sephs3 Selenide, water dikinase 3 in Danio rerio

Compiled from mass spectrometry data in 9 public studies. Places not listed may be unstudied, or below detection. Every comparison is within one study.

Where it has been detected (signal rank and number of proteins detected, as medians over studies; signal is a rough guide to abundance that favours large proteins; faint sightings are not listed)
- retina; rank 300 of 1300 (1 study)
- liver; rank 720 of 5200 (1 study)
- larval trunk; rank 2100 of 6800 (1 study)
- sperm; rank 2100 of 4700 (1 study)
- PAC2 cells; rank 2500 of 6400 (1 study)
- larva; rank 2400 of 6000 (1 study)
- embryo; rank 2900 of 5700 (2 studies, 1200 to 4600)

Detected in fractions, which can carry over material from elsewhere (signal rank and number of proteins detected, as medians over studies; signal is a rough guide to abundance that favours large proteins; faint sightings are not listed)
- lens, cortex; rank 480 of 1600 (1 study)

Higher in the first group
- day 14 (stationary phase) vs day 8 (exponential phase) [zebrafish PAC2 embryonic cell line cultured cells]: 1.9x (n=4)
- day 28 (late stationary phase) vs day 4 (early exponential phase) [zebrafish PAC2 embryonic cell line cultured cells]: 4.4x (n=3)
- day 18 (early stationary phase) vs day 7 (mid-exponential phase) [zebrafish PAC2 embryonic cell line cultured cells]: 3.3x (n=3)